# Surfactin synthase subunit 1 (srfAA) in Bacillus subtilis

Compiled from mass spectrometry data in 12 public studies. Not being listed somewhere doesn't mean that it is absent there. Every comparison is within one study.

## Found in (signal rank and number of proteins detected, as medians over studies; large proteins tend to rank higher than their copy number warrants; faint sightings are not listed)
- cultured cells [#43 of 1700 (7 studies, 4 to 760)]
- pellicle biofilm [#140 of 2500 (1 study)]
- spores and germinating cells [#700 of 1500 (1 study)]
- spores [#1000 of 1800 (1 study)]

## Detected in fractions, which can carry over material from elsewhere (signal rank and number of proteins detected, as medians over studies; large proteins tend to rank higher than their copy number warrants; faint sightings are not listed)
- cultured cells, cytosol [#160 of 930 (2 studies, 140 to 180)]
- cultured cells, soluble fraction [#480 of 1700 (1 study)]

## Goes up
- Bacillus subtilis cultures grown in LB medium at 37 °C | 60 min at 54 °C vs before heat shock, wild type | 4.4-fold (n=3)
- Bacillus subtilis cultures grown in LB medium at 37 °C | 60 min at 54 °C vs before heat shock, ymcA deletion | 1.9-fold (n=3)
- Bacillus subtilis 168 cells grown in LB | transition phase vs late exponential phase, (p)ppGpp0 ymcA double mutant | 1.5-fold (n=4)

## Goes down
- cytosolic proteins of Bacillus subtilis 168 trp+ grown in Belitsky minimal medium | 1 mM diamide for 1 h vs untreated control | 5.6-fold (n=3)
- Bacillus subtilis PY79 wild-type cells | 3% ethanol (60 min) vs untreated | 1.5-fold (n=3)
- Bacillus subtilis PY79 cells with stop codons in rsbRA and rsbS and deletion of other stressosome components | 3% ethanol (60 min) vs untreated, in rsbRA/rsbS stop-codon strain | 1.7-fold (n=3)
- Bacillus subtilis cultures grown in LB medium at 37 °C | ymcA deletion vs wild type, 60 min after shift to 54 °C | 2.4-fold (n=3)
- Bacillus subtilis 168 cells grown in LB | ymcA deletion vs (p)ppGpp0 parent, late exponential phase | 1.8-fold (n=4)
- pellicle biofilm of Bacillus subtilis NCIB 3610 | 20 h vs 8 h of biofilm growth | 7.6-fold (n=3)
- pellicle biofilm of Bacillus subtilis NCIB 3610 | 32 h vs 8 h of biofilm growth | 5.8-fold (n=3)